**Proteome of human A549-ACE2 cells 6 hours after SARS-CoV-2 infection [1-429 of 5150]**

A549 lung adenocarcinoma cells engineered to express ACE2, the SARS-CoV-2 entry receptor, were infected with SARS-CoV-2 at a multiplicity of infection of 3. They were lysed 6 hours later for whole-cell proteome analysis. The search database held both human and SARS-CoV-2 proteins, so viral proteins could be identified alongside host proteins.

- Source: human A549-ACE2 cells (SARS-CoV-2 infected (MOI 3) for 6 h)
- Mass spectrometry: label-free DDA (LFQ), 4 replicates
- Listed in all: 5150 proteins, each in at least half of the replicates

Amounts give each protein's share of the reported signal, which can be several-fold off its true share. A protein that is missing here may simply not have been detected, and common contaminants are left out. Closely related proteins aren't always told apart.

| rank | gene name | organism | share (%) |
| --- | --- | --- | --- |
| 1 | ACTG1 | Homo sapiens | 2.9 |
| 2 | ENO1 | Homo sapiens | 1.6 |
| 3 | EEF1A1 | Homo sapiens | 1.5 |
| 4 | HSP90AB1 | Homo sapiens | 1.4 |
| 5 | HSPA8 | Homo sapiens | 1.4 |
| 6 | H2AC18/H2AC20 | Homo sapiens | 1.3 |
| 7 | GAPDH | Homo sapiens | 1.3 |
| 8 | HSPD1 | Homo sapiens | 1.2 |
| 9 | TUBB | Homo sapiens | 1.2 |
| 10 | EEF2 | Homo sapiens | 1.2 |
| 11 | HSPA1A/HSPA1B | Homo sapiens | 1 |
| 12 | TUBA1B | Homo sapiens | 1 |
| 13 | H2BC5 | Homo sapiens | 0.95 |
| 14 | PKM | Homo sapiens | 0.94 |
| 15 | H4C1 | Homo sapiens | 0.88 |
| 16 | HSP90AA1 | Homo sapiens | 0.62 |
| 17 | ALDOA | Homo sapiens | 0.62 |
| 18 | HNRNPA2B1 | Homo sapiens | 0.61 |
| 19 | FASN | Homo sapiens | 0.59 |
| 20 | NPM1 | Homo sapiens | 0.59 |
| 21 | LDHA | Homo sapiens | 0.56 |
| 22 | NCL | Homo sapiens | 0.55 |
| 23 | CKB | Homo sapiens | 0.53 |
| 24 | ALDH1A1 | Homo sapiens | 0.51 |
| 25 | TPI1 | Homo sapiens | 0.51 |
| 26 | VIM | Homo sapiens | 0.5 |
| 27 | YWHAE | Homo sapiens | 0.49 |
| 28 | PPIA | Homo sapiens | 0.49 |
| 29 | KRT18 | Homo sapiens | 0.46 |
| 30 | PRDX1 | Homo sapiens | 0.45 |
| 31 | LDHB | Homo sapiens | 0.45 |
| 32 | HNRNPA1/HNRNPA1L2 | Homo sapiens | 0.43 |
| 33 | HNRNPK | Homo sapiens | 0.42 |
| 34 | PFN1 | Homo sapiens | 0.39 |
| 35 | ACTN4 | Homo sapiens | 0.37 |
| 36 | KRT8 | Homo sapiens | 0.36 |
| 37 | FLNA | Homo sapiens | 0.36 |
| 38 | CFL1 | Homo sapiens | 0.36 |
| 39 | CCT2 | Homo sapiens | 0.34 |
| 40 | EIF5A/EIF5AL1 | Homo sapiens | 0.34 |
| 41 | H1-2 | Homo sapiens | 0.33 |
| 42 | N | Severe acute respiratory syndrome coronavirus 2 | 0.33 |
| 43 | ANXA2/ANXA2P2 | Homo sapiens | 0.33 |
| 44 | HSPA9 | Homo sapiens | 0.32 |
| 45 | EIF4A1 | Homo sapiens | 0.31 |
| 46 | EEF1G | Homo sapiens | 0.31 |
| 47 | MYH9 | Homo sapiens | 0.31 |
| 48 | PGK1 | Homo sapiens | 0.3 |
| 49 | UBA1 | Homo sapiens | 0.3 |
| 50 | CCT6A | Homo sapiens | 0.29 |
| 51 | PARP1 | Homo sapiens | 0.28 |
| 52 | TKT | Homo sapiens | 0.28 |
| 53 | ATP5F1B | Homo sapiens | 0.27 |
| 54 | HSPA5 | Homo sapiens | 0.27 |
| 55 | HSP90B1 | Homo sapiens | 0.27 |
| 56 | MDH2 | Homo sapiens | 0.26 |
| 57 | HNRNPU | Homo sapiens | 0.26 |
| 58 | TXN | Homo sapiens | 0.26 |
| 59 | CSE1L | Homo sapiens | 0.25 |
| 60 | HNRNPH1 | Homo sapiens | 0.25 |
| 61 | AKR1B10 | Homo sapiens | 0.25 |
| 62 | PGAM1 | Homo sapiens | 0.25 |
| 63 | CLTC | Homo sapiens | 0.24 |
| 64 | PTBP1 | Homo sapiens | 0.24 |
| 65 | CCT8 | Homo sapiens | 0.24 |
| 66 | DDX5 | Homo sapiens | 0.24 |
| 67 | ACTC1/ACTA1 | Homo sapiens | 0.24 |
| 68 | CALR | Homo sapiens | 0.24 |
| 69 | RPL3 | Homo sapiens | 0.23 |
| 70 | GPI | Homo sapiens | 0.23 |
| 71 | CCT3 | Homo sapiens | 0.23 |
| 72 | RPSA | Homo sapiens | 0.23 |
| 73 | CCT4 | Homo sapiens | 0.23 |
| 74 | XRCC5 | Homo sapiens | 0.23 |
| 75 | HNRNPM | Homo sapiens | 0.23 |
| 76 | DHX9 | Homo sapiens | 0.23 |
| 77 | VCP | Homo sapiens | 0.22 |
| 78 | ACLY | Homo sapiens | 0.22 |
| 79 | P4HB | Homo sapiens | 0.22 |
| 80 | PRKDC | Homo sapiens | 0.22 |
| 81 | PGD | Homo sapiens | 0.21 |
| 82 | KPNB1 | Homo sapiens | 0.21 |
| 83 | YWHAZ | Homo sapiens | 0.21 |
| 84 | RAN | Homo sapiens | 0.21 |
| 85 | SLC25A5 | Homo sapiens | 0.21 |
| 86 | FLNB | Homo sapiens | 0.21 |
| 87 | ATP5F1A | Homo sapiens | 0.21 |
| 88 | PHGDH | Homo sapiens | 0.21 |
| 89 | STIP1 | Homo sapiens | 0.2 |
| 90 | HNRNPC | Homo sapiens | 0.2 |
| 91 | TCP1 | Homo sapiens | 0.2 |
| 92 | TUBB4B | Homo sapiens | 0.2 |
| 93 | MTHFD1 | Homo sapiens | 0.2 |
| 94 | RPS4X | Homo sapiens | 0.2 |
| 95 | C1QBP | Homo sapiens | 0.2 |
| 96 | DYNC1H1 | Homo sapiens | 0.19 |
| 97 | RPS3A | Homo sapiens | 0.19 |
| 98 | RPLP0/RPLP0P6 | Homo sapiens | 0.19 |
| 99 | RPLP2 | Homo sapiens | 0.18 |
| 100 | PDIA3 | Homo sapiens | 0.18 |
| 101 | CCT5 | Homo sapiens | 0.18 |
| 102 | RPL4 | Homo sapiens | 0.18 |
| 103 | SFPQ | Homo sapiens | 0.18 |
| 104 | PRDX6 | Homo sapiens | 0.18 |
| 105 | XRCC6 | Homo sapiens | 0.17 |
| 106 | PABPC1 | Homo sapiens | 0.17 |
| 107 | SOD1 | Homo sapiens | 0.17 |
| 108 | PLEC | Homo sapiens | 0.17 |
| 109 | NME2 | Homo sapiens | 0.17 |
| 110 | LRPPRC | Homo sapiens | 0.17 |
| 111 | MATR3 | Homo sapiens | 0.17 |
| 112 | CANX | Homo sapiens | 0.17 |
| 113 | PCNA | Homo sapiens | 0.17 |
| 114 | SERBP1 | Homo sapiens | 0.16 |
| 115 | G6PD | Homo sapiens | 0.16 |
| 116 | RPS27A | Homo sapiens | 0.16 |
| 117 | CCT7 | Homo sapiens | 0.16 |
| 118 | CA2 | Homo sapiens | 0.16 |
| 119 | HNRNPL | Homo sapiens | 0.16 |
| 120 | ILF3 | Homo sapiens | 0.16 |
| 121 | RPL7A | Homo sapiens | 0.15 |
| 122 | RPL17 | Homo sapiens | 0.15 |
| 123 | RPS7 | Homo sapiens | 0.15 |
| 124 | RPS13 | Homo sapiens | 0.15 |
| 125 | PA2G4 | Homo sapiens | 0.15 |
| 126 | EPRS1 | Homo sapiens | 0.15 |
| 127 | PLS3 | Homo sapiens | 0.15 |
| 128 | SPTAN1 | Homo sapiens | 0.15 |
| 129 | PCBP1 | Homo sapiens | 0.14 |
| 130 | RPL6 | Homo sapiens | 0.14 |
| 131 | RPL7 | Homo sapiens | 0.14 |
| 132 | RPS12 | Homo sapiens | 0.14 |
| 133 | ANXA1 | Homo sapiens | 0.14 |
| 134 | DDX21 | Homo sapiens | 0.14 |
| 135 | GSTP1 | Homo sapiens | 0.14 |
| 136 | PPP2R1A | Homo sapiens | 0.14 |
| 137 | HSPA4 | Homo sapiens | 0.14 |
| 138 | RPS18 | Homo sapiens | 0.14 |
| 139 | TLN1 | Homo sapiens | 0.14 |
| 140 | RACK1 | Homo sapiens | 0.14 |
| 141 | H3C15 | Homo sapiens | 0.14 |
| 142 | DPYSL5 | Homo sapiens | 0.14 |
| 143 | RPL10A | Homo sapiens | 0.14 |
| 144 | PHB1 | Homo sapiens | 0.13 |
| 145 | SET | Homo sapiens | 0.13 |
| 146 | NONO | Homo sapiens | 0.13 |
| 147 | CALM3/CALM2/CALM1 | Homo sapiens | 0.13 |
| 148 | HSPE1 | Homo sapiens | 0.13 |
| 149 | EEF1D | Homo sapiens | 0.13 |
| 150 | RBBP7 | Homo sapiens | 0.13 |
| 151 | AKR1C1 | Homo sapiens | 0.13 |
| 152 | RPL9 | Homo sapiens | 0.13 |
| 153 | ATIC | Homo sapiens | 0.13 |
| 154 | HNRNPD | Homo sapiens | 0.13 |
| 155 | EEF1B2 | Homo sapiens | 0.13 |
| 156 | HSPA6 | Homo sapiens | 0.13 |
| 157 | IPO5 | Homo sapiens | 0.13 |
| 158 | RBBP4 | Homo sapiens | 0.13 |
| 159 | RPS2 | Homo sapiens | 0.13 |
| 160 | RPS5 | Homo sapiens | 0.13 |
| 161 | PPA1 | Homo sapiens | 0.13 |
| 162 | DDX3X/DDX3Y | Homo sapiens | 0.13 |
| 163 | HNRNPA3 | Homo sapiens | 0.12 |
| 164 | VCL | Homo sapiens | 0.12 |
| 165 | GANAB | Homo sapiens | 0.12 |
| 166 | SNRNP200 | Homo sapiens | 0.12 |
| 167 | RPL23A | Homo sapiens | 0.12 |
| 168 | HNRNPR | Homo sapiens | 0.12 |
| 169 | RPS19 | Homo sapiens | 0.12 |
| 170 | ACE2 | Homo sapiens | 0.12 |
| 171 | RPL11 | Homo sapiens | 0.12 |
| 172 | TRIM28 | Homo sapiens | 0.12 |
| 173 | EIF3A | Homo sapiens | 0.12 |
| 174 | KPNA2 | Homo sapiens | 0.12 |
| 175 | SSB | Homo sapiens | 0.12 |
| 176 | MIF | Homo sapiens | 0.12 |
| 177 | YARS1 | Homo sapiens | 0.12 |
| 178 | RPS3 | Homo sapiens | 0.12 |
| 179 | TUFM | Homo sapiens | 0.11 |
| 180 | SPTBN1 | Homo sapiens | 0.11 |
| 181 | TPM3 | Homo sapiens | 0.11 |
| 182 | LMNB1 | Homo sapiens | 0.11 |
| 183 | DDX39B | Homo sapiens | 0.11 |
| 184 | PRDX3 | Homo sapiens | 0.11 |
| 185 | RPS14 | Homo sapiens | 0.11 |
| 186 | PARK7 | Homo sapiens | 0.11 |
| 187 | NAP1L1 | Homo sapiens | 0.11 |
| 188 | PDIA4 | Homo sapiens | 0.11 |
| 189 | RPS10 | Homo sapiens | 0.11 |
| 190 | RPL5 | Homo sapiens | 0.11 |
| 191 | PDIA6 | Homo sapiens | 0.11 |
| 192 | IMPDH2 | Homo sapiens | 0.1 |
| 193 | SLC3A2 | Homo sapiens | 0.1 |
| 194 | PEBP1 | Homo sapiens | 0.1 |
| 195 | GDI2 | Homo sapiens | 0.1 |
| 196 | GART | Homo sapiens | 0.1 |
| 197 | UCHL1 | Homo sapiens | 0.1 |
| 198 | YWHAB | Homo sapiens | 0.1 |
| 199 | EIF4G1 | Homo sapiens | 0.1 |
| 200 | FKBP4 | Homo sapiens | 0.1 |
| 201 | YWHAQ | Homo sapiens | 0.1 |
| 202 | RPL8 | Homo sapiens | 0.1 |
| 203 | H2AX | Homo sapiens | 0.1 |
| 204 | RPL15 | Homo sapiens | 0.099 |
| 205 | SND1 | Homo sapiens | 0.099 |
| 206 | KRT7 | Homo sapiens | 0.099 |
| 207 | RPS9 | Homo sapiens | 0.097 |
| 208 | RUVBL1 | Homo sapiens | 0.096 |
| 209 | PRDX2 | Homo sapiens | 0.095 |
| 210 | H2AZ1/H2AZ2 | Homo sapiens | 0.095 |
| 211 | TALDO1 | Homo sapiens | 0.095 |
| 212 | SHMT2 | Homo sapiens | 0.095 |
| 213 | ILF2 | Homo sapiens | 0.094 |
| 214 | NASP | Homo sapiens | 0.094 |
| 215 | ANXA5 | Homo sapiens | 0.094 |
| 216 | HNRNPA0 | Homo sapiens | 0.093 |
| 217 | AARS1 | Homo sapiens | 0.093 |
| 218 | CAND1 | Homo sapiens | 0.093 |
| 219 | IQGAP1 | Homo sapiens | 0.093 |
| 220 | RPL12 | Homo sapiens | 0.092 |
| 221 | HMGN2 | Homo sapiens | 0.092 |
| 222 | PRPF8 | Homo sapiens | 0.092 |
| 223 | RPS25 | Homo sapiens | 0.092 |
| 224 | AHNAK | Homo sapiens | 0.091 |
| 225 | H2BC21 | Homo sapiens | 0.091 |
| 226 | DDX17 | Homo sapiens | 0.091 |
| 227 | SYNCRIP | Homo sapiens | 0.091 |
| 228 | RPS8 | Homo sapiens | 0.09 |
| 229 | AKR1B1 | Homo sapiens | 0.09 |
| 230 | HSPH1 | Homo sapiens | 0.09 |
| 231 | RPLP1 | Homo sapiens | 0.088 |
| 232 | XPO1 | Homo sapiens | 0.088 |
| 233 | SF3B1 | Homo sapiens | 0.088 |
| 234 | KHSRP | Homo sapiens | 0.086 |
| 235 | TAGLN2 | Homo sapiens | 0.086 |
| 236 | RPL13 | Homo sapiens | 0.085 |
| 237 | AHCY | Homo sapiens | 0.085 |
| 238 | RPL23 | Homo sapiens | 0.085 |
| 239 | MYL6 | Homo sapiens | 0.084 |
| 240 | GCN1 | Homo sapiens | 0.084 |
| 241 | RPL19 | Homo sapiens | 0.084 |
| 242 | HNRNPF | Homo sapiens | 0.083 |
| 243 | RPL18 | Homo sapiens | 0.083 |
| 244 | S | Severe acute respiratory syndrome coronavirus 2 | 0.082 |
| 245 | PSAT1 | Homo sapiens | 0.081 |
| 246 | UGDH | Homo sapiens | 0.081 |
| 247 | RPS20 | Homo sapiens | 0.081 |
| 248 | PTGES3 | Homo sapiens | 0.08 |
| 249 | EIF3F | Homo sapiens | 0.079 |
| 250 | RPS6 | Homo sapiens | 0.079 |
| 251 | MCM3 | Homo sapiens | 0.078 |
| 252 | IARS1 | Homo sapiens | 0.077 |
| 253 | MYBBP1A | Homo sapiens | 0.077 |
| 254 | RPL10 | Homo sapiens | 0.077 |
| 255 | RBMX | Homo sapiens | 0.077 |
| 256 | ETFA | Homo sapiens | 0.076 |
| 257 | PTMA | Homo sapiens | 0.076 |
| 258 | PHB2 | Homo sapiens | 0.075 |
| 259 | ST13/ST13P5 | Homo sapiens | 0.075 |
| 260 | PCBP2 | Homo sapiens | 0.075 |
| 261 | PAICS | Homo sapiens | 0.074 |
| 262 | CS | Homo sapiens | 0.074 |
| 263 | ATP1A1 | Homo sapiens | 0.074 |
| 264 | ANP32A | Homo sapiens | 0.073 |
| 265 | S100A6 | Homo sapiens | 0.073 |
| 266 | CAD | Homo sapiens | 0.073 |
| 267 | ALDH18A1 | Homo sapiens | 0.073 |
| 268 | PFAS | Homo sapiens | 0.073 |
| 269 | IGF2BP1 | Homo sapiens | 0.072 |
| 270 | TARS1 | Homo sapiens | 0.072 |
| 271 | RPS11 | Homo sapiens | 0.072 |
| 272 | U2AF2 | Homo sapiens | 0.072 |
| 273 | G3BP1 | Homo sapiens | 0.072 |
| 274 | DDX1 | Homo sapiens | 0.072 |
| 275 | TRAP1 | Homo sapiens | 0.071 |
| 276 | MYH10 | Homo sapiens | 0.07 |
| 277 | ALDH3A1 | Homo sapiens | 0.07 |
| 278 | SRSF7 | Homo sapiens | 0.07 |
| 279 | GMPS | Homo sapiens | 0.07 |
| 280 | PRKCSH | Homo sapiens | 0.07 |
| 281 | AKR1C3 | Homo sapiens | 0.069 |
| 282 | EFTUD2 | Homo sapiens | 0.069 |
| 283 | TPR | Homo sapiens | 0.069 |
| 284 | RANGAP1 | Homo sapiens | 0.068 |
| 285 | RPN1 | Homo sapiens | 0.068 |
| 286 | PRDX4 | Homo sapiens | 0.068 |
| 287 | LMNA | Homo sapiens | 0.068 |
| 288 | EIF3C/EIF3CL | Homo sapiens | 0.067 |
| 289 | ASNS | Homo sapiens | 0.067 |
| 290 | HPRT1 | Homo sapiens | 0.066 |
| 291 | ACTN1 | Homo sapiens | 0.066 |
| 292 | PDCD6IP | Homo sapiens | 0.066 |
| 293 | TPT1 | Homo sapiens | 0.066 |
| 294 | RANBP1 | Homo sapiens | 0.066 |
| 295 | OLA1 | Homo sapiens | 0.066 |
| 296 | RPL27A | Homo sapiens | 0.066 |
| 297 | PSMD2 | Homo sapiens | 0.065 |
| 298 | RARS1 | Homo sapiens | 0.065 |
| 299 | SRSF1 | Homo sapiens | 0.065 |
| 300 | VDAC1 | Homo sapiens | 0.065 |
| 301 | YWHAG | Homo sapiens | 0.064 |
| 302 | RCC1 | Homo sapiens | 0.064 |
| 303 | RPS15A | Homo sapiens | 0.064 |
| 304 | IMMT | Homo sapiens | 0.064 |
| 305 | SRSF3 | Homo sapiens | 0.063 |
| 306 | MCM4 | Homo sapiens | 0.063 |
| 307 | AK2 | Homo sapiens | 0.063 |
| 308 | KHDRBS1 | Homo sapiens | 0.063 |
| 309 | MCM6 | Homo sapiens | 0.063 |
| 310 | EIF5B | Homo sapiens | 0.063 |
| 311 | HDLBP | Homo sapiens | 0.063 |
| 312 | RPS26/RPS26P11 | Homo sapiens | 0.063 |
| 313 | RBM3 | Homo sapiens | 0.062 |
| 314 | PPIB | Homo sapiens | 0.062 |
| 315 | RPS17 | Homo sapiens | 0.062 |
| 316 | SUPT16H | Homo sapiens | 0.062 |
| 317 | GLO1 | Homo sapiens | 0.061 |
| 318 | RTCB | Homo sapiens | 0.061 |
| 319 | RPL31 | Homo sapiens | 0.061 |
| 320 | RDX | Homo sapiens | 0.061 |
| 321 | NPEPPS | Homo sapiens | 0.061 |
| 322 | DNAJA1 | Homo sapiens | 0.061 |
| 323 | MDH1 | Homo sapiens | 0.06 |
| 324 | PSME3 | Homo sapiens | 0.06 |
| 325 | APEX1 | Homo sapiens | 0.06 |
| 326 | EZR | Homo sapiens | 0.06 |
| 327 | SF3A1 | Homo sapiens | 0.059 |
| 328 | SF3B3 | Homo sapiens | 0.059 |
| 329 | NACA | Homo sapiens | 0.059 |
| 330 | HNRNPAB | Homo sapiens | 0.059 |
| 331 | ALYREF | Homo sapiens | 0.058 |
| 332 | SF3B2 | Homo sapiens | 0.058 |
| 333 | RPS16 | Homo sapiens | 0.058 |
| 334 | APRT | Homo sapiens | 0.058 |
| 335 | MCM7 | Homo sapiens | 0.057 |
| 336 | RPS15 | Homo sapiens | 0.057 |
| 337 | IPO7 | Homo sapiens | 0.057 |
| 338 | AKR1C2 | Homo sapiens | 0.057 |
| 339 | EIF3B | Homo sapiens | 0.057 |
| 340 | HSD17B10 | Homo sapiens | 0.056 |
| 341 | PSMA5 | Homo sapiens | 0.056 |
| 342 | BANF1 | Homo sapiens | 0.056 |
| 343 | CLIC1 | Homo sapiens | 0.056 |
| 344 | VDAC2 | Homo sapiens | 0.055 |
| 345 | BTF3 | Homo sapiens | 0.055 |
| 346 | NUDC | Homo sapiens | 0.055 |
| 347 | HMGB1/HMGB1P1 | Homo sapiens | 0.055 |
| 348 | EIF3L | Homo sapiens | 0.055 |
| 349 | STRAP | Homo sapiens | 0.055 |
| 350 | OAT | Homo sapiens | 0.055 |
| 351 | HYOU1 | Homo sapiens | 0.055 |
| 352 | UBE2N | Homo sapiens | 0.055 |
| 353 | RPS23 | Homo sapiens | 0.055 |
| 354 | NQO1 | Homo sapiens | 0.054 |
| 355 | LTA4H | Homo sapiens | 0.054 |
| 356 | PSMD11 | Homo sapiens | 0.054 |
| 357 | RUVBL2 | Homo sapiens | 0.054 |
| 358 | PSMA1 | Homo sapiens | 0.054 |
| 359 | HADHA | Homo sapiens | 0.054 |
| 360 | LRRC59 | Homo sapiens | 0.054 |
| 361 | LARS1 | Homo sapiens | 0.053 |
| 362 | HINT1 | Homo sapiens | 0.053 |
| 363 | LSG1 | Homo sapiens | 0.053 |
| 364 | DDT/DDTL | Homo sapiens | 0.053 |
| 365 | RPL27 | Homo sapiens | 0.053 |
| 366 | CACYBP | Homo sapiens | 0.053 |
| 367 | PPP1CA | Homo sapiens | 0.053 |
| 368 | ERH | Homo sapiens | 0.053 |
| 369 | 9b | Severe acute respiratory syndrome coronavirus 2 | 0.052 |
| 370 | KARS1 | Homo sapiens | 0.052 |
| 371 | RPL29 | Homo sapiens | 0.052 |
| 372 | RPL14 | Homo sapiens | 0.052 |
| 373 | RPS21 | Homo sapiens | 0.051 |
| 374 | CSDE1 | Homo sapiens | 0.051 |
| 375 | TMSB4X | Homo sapiens | 0.051 |
| 376 | MCM5 | Homo sapiens | 0.051 |
| 377 | ARF1 | Homo sapiens | 0.051 |
| 378 | RPL13A | Homo sapiens | 0.051 |
| 379 | SFN | Homo sapiens | 0.051 |
| 380 | CAP1 | Homo sapiens | 0.051 |
| 381 | SSRP1 | Homo sapiens | 0.051 |
| 382 | FUBP1 | Homo sapiens | 0.051 |
| 383 | EIF2S3/EIF2S3B | Homo sapiens | 0.051 |
| 384 | DARS1 | Homo sapiens | 0.051 |
| 385 | PRPF19 | Homo sapiens | 0.051 |
| 386 | PSMC4 | Homo sapiens | 0.05 |
| 387 | RPL22 | Homo sapiens | 0.05 |
| 388 | MAT2A | Homo sapiens | 0.05 |
| 389 | RPL24 | Homo sapiens | 0.05 |
| 390 | RPL26 | Homo sapiens | 0.05 |
| 391 | YBX1 | Homo sapiens | 0.05 |
| 392 | CBS | Homo sapiens | 0.05 |
| 393 | EIF3E | Homo sapiens | 0.049 |
| 394 | H3-3A | Homo sapiens | 0.049 |
| 395 | RPN2 | Homo sapiens | 0.049 |
| 396 | CAPRIN1 | Homo sapiens | 0.049 |
| 397 | LUC7L2 | Homo sapiens | 0.049 |
| 398 | GSPT1/GSPT2 | Homo sapiens | 0.049 |
| 399 | DHX15 | Homo sapiens | 0.049 |
| 400 | CTPS1 | Homo sapiens | 0.049 |
| 401 | FBL | Homo sapiens | 0.049 |
| 402 | PSMD1 | Homo sapiens | 0.048 |
| 403 | COPA | Homo sapiens | 0.048 |
| 404 | MCM2 | Homo sapiens | 0.048 |
| 405 | EIF4A3 | Homo sapiens | 0.048 |
| 406 | GOT2 | Homo sapiens | 0.047 |
| 407 | CBR1 | Homo sapiens | 0.047 |
| 408 | MACROH2A1 | Homo sapiens | 0.047 |
| 409 | CAPZA1 | Homo sapiens | 0.047 |
| 410 | RPL18A | Homo sapiens | 0.047 |
| 411 | RPS28 | Homo sapiens | 0.046 |
| 412 | PSMA7 | Homo sapiens | 0.046 |
| 413 | PSMD7 | Homo sapiens | 0.046 |
| 414 | NAMPT | Homo sapiens | 0.046 |
| 415 | HSP90AB2P | Homo sapiens | 0.046 |
| 416 | DDB1 | Homo sapiens | 0.046 |
| 417 | ANXA6 | Homo sapiens | 0.046 |
| 418 | HDGF | Homo sapiens | 0.045 |
| 419 | FH | Homo sapiens | 0.045 |
| 420 | GARS1 | Homo sapiens | 0.045 |
| 421 | TNPO1 | Homo sapiens | 0.045 |
| 422 | NOLC1 | Homo sapiens | 0.045 |
| 423 | MAP4 | Homo sapiens | 0.045 |
| 424 | UQCRC2 | Homo sapiens | 0.044 |
| 425 | TOP1 | Homo sapiens | 0.044 |
| 426 | ATP2A2 | Homo sapiens | 0.044 |
| 427 | UBE2L3 | Homo sapiens | 0.044 |
| 428 | TXNDC5 | Homo sapiens | 0.044 |
| 429 | ARHGDIA | Homo sapiens | 0.043 |

The host profile looks like that of an ordinary cultured epithelial line, with glycolytic enzymes, chaperones, histones and keratins 8 and 18 near the top. The viral nucleoprotein (N) already ranks among the fifty most abundant proteins at this early time point. Some of this early viral protein may come from the incoming virus particles rather than from new synthesis.